N6-Succinyladenosine

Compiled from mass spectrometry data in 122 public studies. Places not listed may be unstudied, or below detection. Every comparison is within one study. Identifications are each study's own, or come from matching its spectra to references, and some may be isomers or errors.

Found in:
- urine (Homo sapiens) | 11 studies
- blood plasma (Homo sapiens) | 9 studies
- feces (Mus musculus) | 7 studies
- liver (Mus musculus) | 6 studies
- blood serum (Mus musculus) | 5 studies
- brain (Mus musculus) | 4 studies
- blood plasma (Mus musculus) | 4 studies
- cultured cells (Escherichia coli) | 3 studies
- kidney (Mus musculus) | 3 studies
- heart (Mus musculus) | 3 studies
- lung (Mus musculus) | 3 studies
- fetal brain (Mus musculus) | 3 studies
- small intestine (Mus musculus) | 3 studies
- cecum (Mus musculus) | 3 studies
- fetal intestine (Mus musculus) | 3 studies
- red wine (Vitis vinifera) | 3 studies
- breast milk (Homo sapiens) | 2 studies
- blood serum (Homo sapiens) | 2 studies
- fetal liver (Mus musculus) | 2 studies
- duodenum (Mus musculus) | 2 studies
- ileum (Mus musculus) | 2 studies
- jejunum (Mus musculus) | 2 studies
- maternal and fetal samples (Mus musculus) | 2 studies
- cecal contents (Mus musculus) | 2 studies
- right ventricle (Rattus norvegicus) | 2 studies
- coastal seawater (microbial community) | 2 studies
- seawater (microbial community) | 2 studies
- mushroom (Agaricus subrufescens) | 1 study
- leek (Allium ampeloprasum) | 1 study
- cultured cells (Ampelomyces sp.) | 1 study
- cultured cells (Amycolatopsis japonicum) | 1 study
- whole plant (Arabidopsis thaliana) | 1 study
- thallus (Asparagopsis armata) | 1 study
- thallus (Asparagopsis taxiformis) | 1 study
- plant tissue (Astragalus membranaceus) | 1 study
- plant tissue (Bassia scoparia) | 1 study
- plant tissue (Begonia cucullata) | 1 study
- skeletal muscle (Bos taurus) | 1 study
- broccoli (Brassica oleracea) | 1 study
- plant tissue (Broussonetia papyrifera) | 1 study
- plant tissue (Calystegia hederacea) | 1 study
- plant tissue (Camellia sinensis) | 1 study
- multiple tissues (Canna indica) | 1 study
- mixed tissues (Carica papaya) | 1 study
- feces (Ceratotherium simum simum) | 1 study
- cultured cells (Chlorogloeopsis fritschii) | 1 study
- plant tissue (Coptis chinensis) | 1 study
- several tissues (Coriandrum sativum) | 1 study
- fruit (Cucumis melo) | 1 study
- fruit (Cucumis sativus) | 1 study
- plant extract (Cyrtopodium glutiniferum) | 1 study
- algal tissue (Dasysiphonia japonica) | 1 study
- root (Daucus carota) | 1 study
- plant tissue (Glycine max) | 1 study
- edible part (Glycine max) | 1 study
- thallus (Gracilaria) | 1 study
- RKO cells (Homo sapiens) | 1 study
- MDA-MB-231 cells (Homo sapiens) | 1 study
- feces (Homo sapiens) | 1 study
- blood (Homo sapiens) | 1 study
- colon (Homo sapiens) | 1 study
- SNU-668 cells (Homo sapiens) | 1 study
- liver (Homo sapiens) | 1 study
- blood serum (Homo sapiens with Plasmodium falciparum) | 1 study
- cerebrospinal fluid (Homo sapiens) | 1 study
- foregut and midgut (Kyphosus cinerascens) | 1 study
- pyloric caeca (Kyphosus cinerascens) | 1 study
- foregut and midgut (Kyphosus hawaiiensis) | 1 study
- hindgut (Kyphosus hawaiiensis) | 1 study
- pyloric caeca (Kyphosus hawaiiensis) | 1 study
- foregut and midgut (Kyphosus sandwicensis) | 1 study
- pyloric caeca (Kyphosus sandwicensis) | 1 study
- foregut and midgut (Kyphosus vaigiensis) | 1 study
- pyloric caeca (Kyphosus vaigiensis) | 1 study
- plant tissue (Lespedeza thunbergii subsp. formosa) | 1 study
- thallus (Macrocystis) | 1 study
- gut (Mesocricetus auratus) | 1 study
- liver (Mesocricetus auratus) | 1 study
- spleen (Mesocricetus auratus) | 1 study
- mesenteric lymph node (Mus musculus) | 1 study
- whole body (Mus musculus) | 1 study
- ileal contents (Mus musculus) | 1 study
- small intestine contents (Mus musculus) | 1 study
- aorta (Mus musculus) | 1 study
- pulmonary artery (Mus musculus) | 1 study
- small intestinal content (Mus musculus) | 1 study
- spleen (Mus musculus) | 1 study
- thymus (Mus musculus) | 1 study
- trachea (Mus musculus) | 1 study
- intestinal contents (Mus musculus) | 1 study
- brown adipose tissue (Mus musculus) | 1 study
- colon (Mus musculus) | 1 study
- pancreas (Mus musculus) | 1 study
- mouse samples (Mus musculus) | 1 study
- adrenal gland (Mus musculus) | 1 study
- urinary bladder (Mus musculus) | 1 study
- ovary (Mus musculus) | 1 study
- cervix (Mus musculus) | 1 study
- uterus (Mus musculus) | 1 study
- vagina (Mus musculus) | 1 study
- muscle (Mus musculus) | 1 study
- cecal contents (Mus musculus with Clostridioides difficile) | 1 study
- blood plasma (Mus musculus with Plasmodium chabaudi) | 1 study
- cecum (Mus musculus with Escherichia coli) | 1 study
- colon mucosa (Mus musculus) | 1 study
- proximal small intestine contents (Mus musculus) | 1 study
- mid small intestine contents (Mus musculus) | 1 study
- distal small intestine contents (Mus musculus) | 1 study
- small intestine lumen (Mus sp.) | 1 study
- large intestine lumen (Mus sp.) | 1 study
- plant tissue (Oenanthe javanica) | 1 study
- head (Oncorhynchus mykiss) | 1 study
- ear (Oryctolagus cuniculus) | 1 study
- several tissues (Osmanthus fragrans) | 1 study
- rumen fluid (Ovis aries) | 1 study
- plant tissue (Passiflora edulis) | 1 study
- cultured cells (Penicillium sp.) | 1 study
- fruit (Persea americana) | 1 study
- plant tissue (Persicaria chinensis) | 1 study
- cultured cells (Phormidium molle) | 1 study
- leaf (Piper) | 1 study
- plant tissue (Pleuropterus multiflorus) | 1 study
- cultured cells (Pseudo-nitzschia cuspidata) | 1 study
- several tissues (Punica granatum) | 1 study
- several tissues (Raphanus sativus) | 1 study
- urine (Rattus norvegicus) | 1 study
- cecal contents (Rattus norvegicus) | 1 study
- cecum (Rattus norvegicus) | 1 study
- hippocampus (Rattus norvegicus) | 1 study
- blood plasma (Rattus norvegicus) | 1 study
- plant tissue (Rhynchosia volubilis) | 1 study
- yeast (Saccharomyces cerevisiae) | 1 study
- mixed tissues (Sagittaria trifolia) | 1 study
- plant tissue (Scutellaria barbata) | 1 study
- plant tissue (Selaginella moellendorffii) | 1 study
- plant tissue (Sesbania cannabina) | 1 study
- fruit endocarp (Solanum lycopersicum) | 1 study
- leaf (Solanum lycopersicum) | 1 study
- fruit locular tissue (Solanum lycopersicum) | 1 study
- fruit mesocarp (Solanum lycopersicum) | 1 study
- fruit placenta (Solanum lycopersicum) | 1 study
- seed (Solanum lycopersicum) | 1 study
- seedling (Solanum lycopersicum) | 1 study
- fruit skin (Solanum lycopersicum) | 1 study
- stem (Solanum lycopersicum) | 1 study
- fruit (Solanum lycopersicum) | 1 study
- tuber (Solanum tuberosum) | 1 study
- root (Sorghum bicolor) | 1 study
- edible part (Spinacia oleracea) | 1 study
- whole animal (Squamata) | 1 study
- cultured cells (Streptomyces coelicolor) | 1 study
- plant tissue (Tamarindus indica) | 1 study
- whole plant (Taraxacum mongolicum) | 1 study
- mixed tissues (Taxus wallichiana) | 1 study
- cultured cells (Trichormus variabilis) | 1 study
- several tissues (Triticum aestivum) | 1 study
- grain (Triticum aestivum) | 1 study
- plant tissue (Vachellia farnesiana) | 1 study
- white wine (Vitis vinifera) | 1 study
- wine (Vitis vinifera) | 1 study
- several tissues (Zea mays) | 1 study
- soil (microbial community) | 1 study
- kelp forest seawater (microbial community) | 1 study
- feces (microbial community with Mus musculus) | 1 study
- cereal vinegar sediment (microbial community) | 1 study
- sea foam (microbial community) | 1 study
- baby food (food metagenome) | 1 study
- cooked mushrooms (food metagenome) | 1 study
- stuffed mushrooms (food metagenome) | 1 study
- vegetable curry (food metagenome) | 1 study
- cultured cells (fungal symbiont) | 1 study
- beverage (various beverage source organisms) | 1 study
- food (various food source organisms) | 1 study

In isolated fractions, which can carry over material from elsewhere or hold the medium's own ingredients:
- cultured cells, culture medium (Staphylococcus aureus) | 2 studies
- egg, polar extract (Apis mellifera) | 1 study
- cultured cells, culture medium (Pseudo-nitzschia delicatissima) | 1 study
- cultured cells, culture medium (Pseudo-nitzschia galaxiae) | 1 study
- fermenting apple juice, supernatant (microbial community with Malus domestica) | 1 study

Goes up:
- restraint stress (collected immediately) vs naive — caecal contents of adult male colonized germ-free C57BL/6J mice — 2.8-fold (n=7)
- amoxicillin vs vehicle — luminal contents of the cecum of C57BL/6 mice — 7.7-fold (n=6)
- ozone vs air, both on control water — lung tissue of adult male C57BL/6J mice — 1.6-fold (n=8)

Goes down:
- STZ plus high-fat diet (STAM) vs control at 7 weeks of age — serum of male C57BL/6 STAM-model mice at 7 weeks of age — 2.2-fold (n=5)
- 30 h after C. difficile challenge vs before challenge — cecal content of cefoperazone-treated adult C57BL/6 mice — 2.3-fold (n=7)
- amoxicillin vs vehicle — luminal contents of the distal small intestine of C57BL/6 mice — 1.9-fold (n=6)